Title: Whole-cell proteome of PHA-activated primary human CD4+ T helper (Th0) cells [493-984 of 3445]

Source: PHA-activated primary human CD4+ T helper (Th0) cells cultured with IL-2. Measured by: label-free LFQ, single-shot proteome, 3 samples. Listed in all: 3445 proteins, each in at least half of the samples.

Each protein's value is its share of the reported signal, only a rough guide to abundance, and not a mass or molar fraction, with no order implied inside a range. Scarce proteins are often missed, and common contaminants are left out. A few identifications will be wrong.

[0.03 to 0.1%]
Costars family protein ABRACL (ABRACL); Double-stranded RNA-specific adenosine deaminase (ADAR); AH receptor-interacting protein (AIP); THO complex subunit 4 (ALYREF); AP-2 complex subunit beta (AP2B1); Barrier-to-autointegration factor (BANF1); Transcription factor BTF3 (BTF3); Mitotic checkpoint protein BUB3 (BUB3); Calcium-binding protein 39 (CAB39); Multifunctional protein CAD (CAD); Caprin-1 (CAPRIN1); Protein CDV3 homolog (CDV3); CUGBP Elav-like family member 2 (CELF2); Cold shock domain-containing protein E1 (CSDE1); Acyl-CoA-binding protein (DBI); Dolichyl-diphosphooligosaccharide--protein glycosyltransferase 48 kDa subunit (DDOST); Dynamin-2 (DNM2); Enhancer of rudimentary homolog (ERH); Fatty acid-binding protein 5 (FABP5); Peptidyl-prolyl cis-trans isomerase FKBP4 (FKBP4); HLA class I histocompatibility antigen, B alpha chain (HLA-B); Heterogeneous nuclear ribonucleoprotein D-like (HNRNPDL); Heterogeneous nuclear ribonucleoprotein H3 (HNRNPH3); Heterogeneous nuclear ribonucleoprotein U-like protein 1 (HNRNPUL1); Hypoxanthine-guanine phosphoribosyltransferase (HPRT1); Isoleucine--tRNA ligase, cytoplasmic (IARS1); Isocitrate dehydrogenase [NAD] subunit alpha, mitochondrial (IDH3A).
Integrin alpha-4 (ITGA4); KH domain-containing, RNA-binding, signal transduction-associated protein 1 (KHDRBS1); Kinesin-1 heavy chain (KIF5B); LIM and SH3 domain protein 1 (LASP1); Tyrosine-protein kinase Lck (LCK); Lymphocyte cytosolic protein 2 (LCP2); Prelamin-A/C (LMNA); Putative RNA-binding protein Luc7-like 2 (LUC7L2); Dual specificity mitogen-activated protein kinase kinase 1 (MAP2K1); Microtubule-associated protein 4 (MAP4); Methionine--tRNA ligase, cytoplasmic (MARS1); Diphosphoinositol polyphosphate phosphohydrolase 2 (NUDT4/NUDT11/NUDT10); Ubiquitin thioesterase OTUB1 (OTUB1); Pre-mRNA-processing factor 19 (PRPF19); Prosaposin (PSAP); Phosphoserine aminotransferase (PSAT1); Proteasome subunit alpha type-4 (PSMA4); Proteasome subunit beta type-2 (PSMB2); 26S proteasome non-ATPase regulatory subunit 13 (PSMD13); 26S proteasome non-ATPase regulatory subunit 3 (PSMD3); Prostaglandin E synthase 3 (PTGES3); Arginine--tRNA ligase, cytoplasmic (RARS1); RNA-binding protein 14 (RBM14); ATP-dependent DNA helicase Q1 (RECQL); Large ribosomal subunit protein uL14 (RPL23); Large ribosomal subunit protein eL30 (RPL30); Small ribosomal subunit protein uS19 (RPS15).
Ribosome-binding protein 1 (RRBP1); RNA-splicing ligase RtcB homolog (RTCB); RuvB-like 1 (RUVBL1); SH3 domain-containing kinase-binding protein 1 (SH3KBP1); Amino acid transporter heavy chain SLC3A2 (SLC3A2); Structural maintenance of chromosomes protein 3 (SMC3); Small nuclear ribonucleoprotein Sm D1 (SNRPD1); NHP2-like protein 1 (SNU13); Sulfide:quinone oxidoreductase, mitochondrial (SQOR); Signal recognition particle 14 kDa protein (SRP14); Serine/arginine-rich splicing factor 7 (SRSF7); FACT complex subunit SSRP1 (SSRP1); Serine/threonine-protein kinase 10 (STK10); Protein SGT1 homolog (SUGT1); SUN domain-containing protein 2 (SUN2); Tapasin (TAPBP); Thyroid hormone receptor-associated protein 3 (THRAP3); DNA topoisomerase 1 (TOP1); Tubulin alpha-4A chain (TUBA4A); Tubulin beta-8 chain (TUBB8); Splicing factor U2AF 35 kDa subunit (U2AF1); Ubiquitin-conjugating enzyme E2 D3 (UBE2D3/UBE2D2); Ubiquitin-conjugating enzyme E2 L3 (UBE2L3/UBE2L5); Regulator of nonsense transcripts 1 (UPF1); Cytochrome b-c1 complex subunit 2, mitochondrial (UQCRC2); Vinculin (VCL); Non-selective voltage-gated ion channel VDAC3 (VDAC3).

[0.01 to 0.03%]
ATP-binding cassette sub-family E member 1 (ABCE1); ATP-binding cassette sub-family F member 1 (ABCF1); Arf-GAP with coiled-coil, ANK repeat and PH domain-containing protein 1 (ACAP1); Acetyl-CoA acetyltransferase, cytosolic (ACAT2); Apoptotic chromatin condensation inducer in the nucleus (ACIN1); Low molecular weight phosphotyrosine protein phosphatase (ACP1); Alpha-actinin-1 (ACTN1); Alpha-adducin (ADD1).
Alcohol dehydrogenase class-3 (ADH5); Adenylosuccinate lyase (ADSL); Activator of 90 kDa heat shock protein ATPase homolog 1 (AHSA1); Apoptosis-inducing factor 1, mitochondrial (AIFM1); Aminoacyl tRNA synthase complex-interacting multifunctional protein 1 (AIMP1); Aldo-keto reductase family 1 member A1 (AKR1A1); Aldo-keto reductase family 1 member B1 (AKR1B1); Delta-1-pyrroline-5-carboxylate synthase (ALDH18A1).
4-trimethylaminobutyraldehyde dehydrogenase (ALDH9A1); Serine/threonine-protein phosphatase 6 regulatory ankyrin repeat subunit B (ANKRD44); Acidic leucine-rich nuclear phosphoprotein 32 family member B (ANP32B); Annexin A4 (ANXA4); AP-2 complex subunit alpha-1 (AP2A1); Apoptosis inhibitor 5 (API5); Coatomer subunit delta (ARCN1); Rho GTPase-activating protein 25 (ARHGAP25).
Rho GTPase-activating protein 45 (ARHGAP45); Rho guanine nucleotide exchange factor 6 (ARHGEF6); PRA1 family protein 3 (ARL6IP5); ATPase family AAA domain-containing protein 3A (ATAD3A); Sodium/potassium-transporting ATPase subunit beta-3 (ATP1B3); Sarcoplasmic/endoplasmic reticulum calcium ATPase 2 (ATP2A2); ATP synthase F(1) complex subunit gamma, mitochondrial (ATP5F1C); ATP synthase F(1) complex subunit delta, mitochondrial (ATP5F1D).
ATP synthase F(0) complex subunit g, mitochondrial (ATP5MG); ATP synthase peripheral stalk subunit b, mitochondrial (ATP5PB); ATP synthase peripheral stalk subunit d, mitochondrial (ATP5PD); V-type proton ATPase catalytic subunit A (ATP6V1A); Ataxin-2-like protein (ATXN2L); BPTF-associated chromatin complex component 1 (BACC1); B-cell receptor-associated protein 31 (BCAP31); Pre-mRNA-splicing factor SPF27 (BCAS2).
Ribosome biogenesis protein BRX1 homolog (BRIX1); Basigin (BSG); eIF5-mimic protein 2 (BZW1); Macrophage-capping protein (CAPG); Calpain-1 catalytic subunit (CAPN1); Calpain-2 catalytic subunit (CAPN2); Cysteine--tRNA ligase, cytoplasmic (CARS1); Catalase (CAT).
Core-binding factor subunit beta (CBFB); Carbonyl reductase [NADPH] 1 (CBR1); Chromobox protein homolog 5 (CBX5); T-cell surface glycoprotein CD3 zeta chain (CD247); T-cell surface glycoprotein CD3 epsilon chain (CD3E); T-cell surface glycoprotein CD5 (CD5); Hsp90 co-chaperone Cdc37 (CDC37); Cyclin-dependent kinase 1 (CDK1).
MICOS complex subunit MIC19 (CHCHD3); Charged multivesicular body protein 4b (CHMP4B); Cysteine and histidine-rich domain-containing protein 1 (CHORDC1); Cytoskeleton-associated protein 5 (CKAP5); UMP-CMP kinase (CMPK1); CCHC-type zinc finger nucleic acid binding protein (CNBP); CCR4-NOT transcription complex subunit 1 (CNOT1); Coatomer subunit beta (COPB1).
Coatomer subunit beta' (COPB2); Coatomer subunit epsilon (COPE); COP9 signalosome complex subunit 4 (COPS4); Cytochrome c oxidase subunit 4 isoform 1, mitochondrial (COX4I1); Cytochrome c oxidase subunit 5A, mitochondrial (COX5A); Cytochrome c oxidase subunit 5B, mitochondrial (COX5B); Copine-1 (CPNE1); Copine-3 (CPNE3).
Oxygen-dependent coproporphyrinogen-III oxidase, mitochondrial (CPOX); Cleavage and polyadenylation specificity factor subunit 6 (CPSF6); Cytokine receptor-like factor 3 (CRLF3); Rootletin (CROCC); Casein kinase II subunit alpha (CSNK2A1/CSNK2A3); C-terminal-binding protein 1 (CTBP1); CTP synthase 1 (CTPS1); Cathepsin B (CTSB).
Dipeptidyl peptidase 1 (CTSC); Cathepsin D (CTSD); Cytochrome b5 type B (CYB5B); NADH-cytochrome b5 reductase 3 (CYB5R3); Cytochrome c (CYCS); Cytoplasmic FMR1-interacting protein 2 (CYFIP2); CYFIP-related Rac1 interactor B (CYRIB); DAZ-associated protein 1 (DAZAP1).
Deoxycytidine kinase (DCK); m7GpppX diphosphatase (DCPS); Dynactin subunit 1 (DCTN1); Dynactin subunit 2 (DCTN2); D-dopachrome decarboxylase (DDT/DDTL); ATP-dependent RNA helicase DDX18 (DDX18); Probable ATP-dependent RNA helicase DDX23 (DDX23); ATP-dependent RNA helicase DDX24 (DDX24).
Spliceosome RNA helicase DDX39B (DDX39B); Probable ATP-dependent RNA helicase DDX46 (DDX46); Probable ATP-dependent RNA helicase DDX6 (DDX6); 2,4-dienoyl-CoA reductase [(3E)-enoyl-CoA-producing], mitochondrial (DECR1); Differentially expressed in FDCP 6 homolog (DEF6); Diacylglycerol kinase alpha (DGKA); H/ACA ribonucleoprotein complex subunit DKC1 (DKC1); Dihydrolipoyl dehydrogenase, mitochondrial (DLD).
Dihydrolipoyllysine-residue succinyltransferase component of 2-oxoglutarate dehydrogenase complex, mitochondrial (DLST); DnaJ homolog subfamily A member 1 (DNAJA1); DnaJ homolog subfamily C member 8 (DNAJC8); Dynamin-1-like protein (DNM1L); DNA (cytosine-5)-methyltransferase 1 (DNMT1); Dedicator of cytokinesis protein 10 (DOCK10); Dedicator of cytokinesis protein 8 (DOCK8); Dipeptidyl peptidase 3 (DPP3).
Dipeptidyl peptidase 4 (DPP4); Protein dpy-30 homolog (DPY30); Thymidylate kinase (DTYMK); Dynein light chain 1, cytoplasmic (DYNLL1); Delta(3,5)-Delta(2,4)-dienoyl-CoA isomerase, mitochondrial (ECH1); Enhancer of mRNA-decapping protein 4 (EDC4); Eukaryotic translation initiation factor 1 (EIF1/EIF1B); Eukaryotic translation initiation factor 2 subunit 2 (EIF2S2).
Eukaryotic translation initiation factor 3 subunit D (EIF3D); Eukaryotic translation initiation factor 3 subunit G (EIF3G); Eukaryotic translation initiation factor 3 subunit H (EIF3H); Eukaryotic translation initiation factor 3 subunit K (EIF3K); Eukaryotic translation initiation factor 3 subunit M (EIF3M); Eukaryotic translation initiation factor 4B (EIF4B); Eukaryotic translation initiation factor 4 gamma 2 (EIF4G2); Eukaryotic translation initiation factor 5 (EIF5).
Eukaryotic translation initiation factor 5B (EIF5B); Elongin-B (ELOB); Elongin-C (ELOC); Echinoderm microtubule-associated protein-like 4 (EML4); Gamma-enolase (ENO2); Endoplasmic reticulum aminopeptidase 1 (ERAP1); Endoplasmic reticulum aminopeptidase 2 (ERAP2); Endoplasmic reticulum resident protein 29 (ERP29).
Endoplasmic reticulum resident protein 44 (ERP44); S-formylglutathione hydrolase (ESD); Eukaryotic peptide chain release factor subunit 1 (ETF1); Electron transfer flavoprotein subunit beta (ETFB); Persulfide dioxygenase ETHE1, mitochondrial (ETHE1); RNA-binding protein EWS (EWSR1); Protein FAM107B (FAM107B); Constitutive coactivator of PPAR-gamma-like protein 1 (FAM120A).
Phenylalanine--tRNA ligase alpha subunit (FARSA); Phenylalanine--tRNA ligase beta subunit (FARSB); Ubiquitin-like FUBI-ribosomal protein eS30 fusion protein (FAU); Fumarate hydratase, mitochondrial (FH); Peptidyl-prolyl cis-trans isomerase FKBP1A (FKBP1A); Peptidyl-prolyl cis-trans isomerase FKBP3 (FKBP3); Peptidyl-prolyl cis-trans isomerase FKBP5 (FKBP5); Protein flightless-1 homolog (FLII).
Formin-binding protein 1 (FNBP1); Ferritin heavy chain (FTH1); Ferritin light chain (FTL); RNA-binding protein FUS (FUS); Ras GTPase-activating protein-binding protein 2 (G3BP2); Galactose mutarotase (GALM); Guanylate-binding protein 2 (GBP2); GTPase IMAP family member 5 (GIMAP5).
Glyoxalase domain-containing protein 4 (GLOD4); Glutaredoxin-1 (GLRX); Glutaredoxin-3 (GLRX3); Glutaminase kidney isoform, mitochondrial (GLS); GMP synthase [glutamine-hydrolyzing] (GMPS); Guanine nucleotide-binding protein G(I)/G(S)/G(T) subunit beta-2 (GNB2/GNB4); Guanine nucleotide-binding protein G(I)/G(S)/G(O) subunit gamma-2 (GNG2); Aspartate aminotransferase, cytoplasmic (GOT1).
GRB2-related adapter protein 2 (GRAP2); Growth factor receptor-bound protein 2 (GRB2); Beta-adrenergic receptor kinase 1 (GRK2); GrpE protein homolog 1, mitochondrial (GRPEL1); Eukaryotic peptide chain release factor GTP-binding subunit ERF3A (GSPT1); Glutathione reductase, mitochondrial (GSR); General transcription factor II-I (GTF2I); Histone H1.10 (H1-10).
Histone H1.3 (H1-3); Histone H3.2 (H3C15); Hydroxyacyl-coenzyme A dehydrogenase, mitochondrial (HADH); Trifunctional enzyme subunit beta, mitochondrial (HADHB); Host cell factor 1 (HCFC1); Histone deacetylase 1 (HDAC1); Hepatoma-derived growth factor (HDGF); High mobility group protein HMG-I/HMG-Y (HMGA1).
Heterogeneous nuclear ribonucleoprotein A0 (HNRNPA0); Pro-interleukin-16 (IL16); Phosphatidylinositol 3,4,5-trisphosphate 5-phosphatase 1 (INPP5D); Importin-7 (IPO7); Ras GTPase-activating-like protein IQGAP2 (IQGAP2); Interferon-stimulated gene 20 kDa protein (ISG20); Integrin alpha-L (ITGAL); Integrin beta-7 (ITGB7).
Jupiter microtubule associated homolog 1 (JPT1); Katanin p60 ATPase-containing subunit A-like 2 (KATNAL2); Kinesin-like protein KIF2A (KIF2A); Importin subunit alpha-1 (KPNA2); Kinectin (KTN1); Lysosome-associated membrane glycoprotein 1 (LAMP1); Leucine--tRNA ligase, cytoplasmic (LARS1); Galectin-3 (LGALS3).
LIM domain and actin-binding protein 1 (LIMA1); Protein ERGIC-53 (LMAN1); Vesicular integral-membrane protein VIP36 (LMAN2); Lon protease homolog, mitochondrial (LONP1); Leupaxin (LPXN); Leucine-rich repeat-containing protein 59 (LRRC59); Protein mago nashi homolog 2 (MAGOHB/MAGOH); Mesencephalic astrocyte-derived neurotrophic factor (MANF).
Mitogen-activated protein kinase 1 (MAPK1); S-adenosylmethionine synthase isoform type-2 (MAT2A); Methionine adenosyltransferase 2 subunit beta (MAT2B); Muscleblind-like protein 1 (MBNL1); NAD-dependent malic enzyme, mitochondrial (ME2); Cytochrome c oxidase subunit 2 (MT-CO2); Mitochondrial carrier homolog 2 (MTCH2); Protein LYRIC (MTDH).
Myb-binding protein 1A (MYBBP1A); Unconventional myosin-If (MYO1F); N-alpha-acetyltransferase 15, NatA auxiliary subunit (NAA15); Nascent polypeptide-associated complex subunit alpha, muscle-specific form (NACA); Alpha-soluble NSF attachment protein (NAPA); Asparagine--tRNA ligase, cytoplasmic (NARS1); RNA cytidine acetyltransferase (NAT10); Condensin complex subunit 1 (NCAPD2).
Condensin complex subunit 3 (NCAPG); Protein NDRG1 (NDRG1); NADH dehydrogenase [ubiquinone] 1 alpha subcomplex subunit 13 (NDUFA13); NADH-ubiquinone oxidoreductase 75 kDa subunit, mitochondrial (NDUFS1); Nuclear factor NF-kappa-B p105 subunit (NFKB1); Nuclear factor NF-kappa-B p100 subunit (NFKB2); Protein Niban 1 (NIBAN1); NAD(P) transhydrogenase, mitochondrial (NNT).
Nucleolar and coiled-body phosphoprotein 1 (NOLC1); 28S rRNA (cytosine(4447)-C(5))-methyltransferase (NOP2); NSFL1 cofactor p47 (NSFL1C); RNA cytosine C(5)-methyltransferase NSUN2 (NSUN2); Cleavage and polyadenylation specificity factor subunit 5 (NUDT21); ADP-sugar pyrophosphatase (NUDT5); Nuclear pore membrane glycoprotein 210 (NUP210); Nuclear pore complex protein Nup50 (NUP50).
Nuclear pore complex protein Nup93 (NUP93); Nuclear transport factor 2 (NUTF2); 2-oxoglutarate dehydrogenase complex component E1 (OGDH); Obg-like ATPase 1 (OLA1); Protein-L-isoaspartate(D-aspartate) O-methyltransferase (PCMT1); Programmed cell death protein 10 (PDCD10); Programmed cell death protein 4 (PDCD4); Programmed cell death protein 5 (PDCD5).
Sister chromatid cohesion protein PDS5 homolog A (PDS5A); Platelet factor 4 (PF4); Phosphoribosylformylglycinamidine synthase (PFAS); Phosphoglucomutase-1 (PGM1); Phosphopentomutase (PGM2); D-3-phosphoglycerate dehydrogenase (PHGDH); Protein PML (PML); Phosphomevalonate kinase (PMVK).
Pinin (PNN); DNA-directed RNA polymerase II subunit RPB2 (POLR2B); Peptidyl-prolyl cis-trans isomerase D (PPID); Protein phosphatase 1G (PPM1G); Protein phosphatase 1 regulatory subunit 12A (PPP1R12A); Phostensin (PPP1R18); Protein phosphatase inhibitor 2 (PPP1R2/PPP1R2B); Protein phosphatase 1 regulatory subunit 7 (PPP1R7).
Serine/threonine-protein phosphatase 2A catalytic subunit alpha isoform (PPP2CA); Peroxiredoxin-5, mitochondrial (PRDX5); cAMP-dependent protein kinase type I-alpha regulatory subunit (PRKAR1A); Protein arginine N-methyltransferase 1 (PRMT1); Pre-mRNA-processing factor 6 (PRPF6); Ribose-phosphate pyrophosphokinase 1 (PRPS1); Protein PRRC2C (PRRC2C); PC4 and SFRS1-interacting protein (PSIP1).
Proteasome subunit alpha type-2 (PSMA2); Proteasome subunit beta type-10 (PSMB10); Proteasome subunit beta type-3 (PSMB3); Proteasome subunit beta type-4 (PSMB4); Proteasome subunit beta type-9 (PSMB9); 26S proteasome regulatory subunit 6A (PSMC3); 26S proteasome non-ATPase regulatory subunit 12 (PSMD12); 26S proteasome non-ATPase regulatory subunit 6 (PSMD6).
26S proteasome non-ATPase regulatory subunit 7 (PSMD7); 26S proteasome non-ATPase regulatory subunit 8 (PSMD8); Proteasome activator complex subunit 3 (PSME3); Paraspeckle component 1 (PSPC1); Tyrosine-protein phosphatase non-receptor type 6 (PTPN6); Protein tyrosine phosphatase receptor type C-associated protein (PTPRCAP); Poly(U)-binding-splicing factor PUF60 (PUF60); Apoptosis-associated speck-like protein containing a CARD (PYCARD).
Glycogen phosphorylase, brain form (PYGB); Ras-related protein Rab-10 (RAB10); Ras-related protein Rab-7a (RAB7A); UV excision repair protein RAD23 homolog B (RAD23B); RNA-binding protein Raly (RALY); E3 SUMO-protein ligase RanBP2 (RANBP2); Histone-binding protein RBBP7 (RBBP7); RNA-binding protein 3 (RBM3).
RNA-binding protein 39 (RBM39); Regulator of chromosome condensation (RCC1); Protein RCC2 (RCC2); Receptor expression-enhancing protein 5 (REEP5); Replication protein A 70 kDa DNA-binding subunit (RPA1); Replication protein A 32 kDa subunit (RPA2); Replication protein A 14 kDa subunit (RPA3); Large ribosomal subunit protein eL33 (RPL35A).
Ribosomal protein eL42-like (RPL36AL); Large ribosomal subunit protein eL43 (RPL37A); Dolichyl-diphosphooligosaccharide--protein glycosyltransferase subunit 2 (RPN2); Small ribosomal subunit protein uS12 (RPS23); Small ribosomal subunit protein eS24 (RPS24); Small ribosomal subunit protein eS28 (RPS28); Small ribosomal subunit protein uS14 (RPS29); Ribosomal protein S6 kinase alpha-3 (RPS6KA3).
Ribonucleoside-diphosphate reductase large subunit (RRM1); Ribosomal L1 domain-containing protein 1 (RSL1D1); RNA transcription, translation and transport factor protein (RTRAF); RuvB-like 2 (RUVBL2); SUMO-activating enzyme subunit 1 (SAE1); Scaffold attachment factor B1 (SAFB); Serine--tRNA ligase, cytoplasmic (SARS1); U4/U6.U5 tri-snRNP-associated protein 1 (SART1).
SAM and SH3 domain-containing protein 3 (SASH3); Sterol carrier protein 2 (SCP2); Protein transport protein Sec23B (SEC23B); Septin-2 (SEPTIN2); Serpin B9 (SERPINB9); Splicing factor 1 (SF1); Splicing factor 3A subunit 3 (SF3A3); Adapter SH3BGRL (SH3BGRL).
SH3 domain-binding protein 1 (SH3BP1); S-phase kinase-associated protein 1 (SKP1); Mitochondrial 2-oxoglutarate/malate carrier protein (SLC25A11); Schlafen family member 5 (SLFN5); SWI/SNF-related matrix-associated actin-dependent regulator of chromatin subfamily A member 5 (SMARCA5); SWI/SNF complex subunit SMARCC2 (SMARCC2); Structural maintenance of chromosomes flexible hinge domain-containing protein 1 (SMCHD1); WD40 repeat-containing protein SMU1 (SMU1).
U1 small nuclear ribonucleoprotein 70 kDa (SNRNP70); U1 small nuclear ribonucleoprotein A (SNRPA); U2 small nuclear ribonucleoprotein A' (SNRPA1); Small nuclear ribonucleoprotein-associated proteins B and B' (SNRPB/SNRPN); Small nuclear ribonucleoprotein Sm D3 (SNRPD3); Sorting nexin-1 (SNX1); Leukosialin (SPN); Signal recognition particle subunit SRP68 (SRP68).
Signal recognition particle 9 kDa protein (SRP9); SRSF protein kinase 1 (SRPK1); Serine/arginine repetitive matrix protein 2 (SRRM2); Serrate RNA effector molecule homolog (SRRT); Lupus La protein (SSB); Single-stranded DNA-binding protein, mitochondrial (SSBP1); Signal transducer and activator of transcription 3 (STAT3); Signal transducer and activator of transcription 5A (STAT5A).
Serine/threonine-protein kinase 24 (STK24); Serine/threonine-protein kinase 4 (STK4); Serine-threonine kinase receptor-associated protein (STRAP); Succinate--CoA ligase [GDP-forming] subunit beta, mitochondrial (SUCLG2); Small ubiquitin-related modifier 1 (SUMO1); Surfeit locus protein 4 (SURF4); Nesprin-2 (SYNE2); TATA-binding protein-associated factor 2N (TAF15).
Antigen peptide transporter 1 (TAP1); Antigen peptide transporter 2 (TAP2); TAR DNA-binding protein 43 (TARDBP); Protein broad-minded (TBC1D32); Tubulin-specific chaperone A (TBCA); Transcription elongation factor A protein 1 (TCEA1); Transcription elongation regulator 1 (TCERG1); Treacle protein (TCOF1).
Very-long-chain enoyl-CoA reductase (TECR); Testin (TES); Transferrin receptor protein 1 (TFRC); Tropomodulin-3 (TMOD3); Thioredoxin-related transmembrane protein 1 (TMX1); Transportin-1 (TNPO1); Torsin-1A-interacting protein 1 (TOR1AIP1); Tripeptidyl-peptidase 1 (TPP1).
Tripeptidyl-peptidase 2 (TPP2); Transformer-2 protein homolog beta (TRA2B); TRAF3-interacting JNK-activating modulator (TRAF3IP3); Heat shock protein 75 kDa, mitochondrial (TRAP1); Thiosulfate:glutathione sulfurtransferase (TSTD1); Tubulin--tyrosine ligase-like protein 12 (TTLL12); Twinfilin-2 (TWF2); Thioredoxin domain-containing protein 5 (TXNDC5).
Thioredoxin reductase 1, cytoplasmic (TXNRD1); Thymidine phosphorylase (TYMP); Splicing factor U2AF 65 kDa subunit (U2AF2); SUMO-activating enzyme subunit 2 (UBA2); NEDD8-activating enzyme E1 catalytic subunit (UBA3); Ubiquitin-like modifier-activating enzyme 6 (UBA6); Ubiquitin-associated protein 2-like (UBAP2L); SUMO-conjugating enzyme UBC9 (UBE2I).
NEDD8-conjugating enzyme Ubc12 (UBE2M); Ubiquitin-conjugating enzyme E2 variant 1 (UBE2V1); E3 ubiquitin-protein ligase UBR4 (UBR4); Nucleolar transcription factor 1 (UBTF); UDP-glucose:glycoprotein glucosyltransferase 1 (UGGT1); General vesicular transport factor p115 (USO1); Ubiquitin carboxyl-terminal hydrolase 14 (USP14); Ubiquitin carboxyl-terminal hydrolase 5 (USP5).
Ubiquitin carboxyl-terminal hydrolase 7 (USP7); Vesicle-associated membrane protein-associated protein A (VAPA); Vacuolar protein sorting-associated protein 35 (VPS35); Serine/threonine-protein kinase VRK1 (VRK1); Actin nucleation-promoting factor WAS (WAS); WAS/WASL-interacting protein family member 1 (WIPF1); 5'-3' exoribonuclease 2 (XRN2); 3'-5' RNA helicase YTHDC2 (YTHDC2).
Zinc finger CCCH-type containing, antiviral 1 (ZC3HAV1); BUB3-interacting and GLEBS motif-containing protein ZNF207 (ZNF207); Zyxin (ZYX).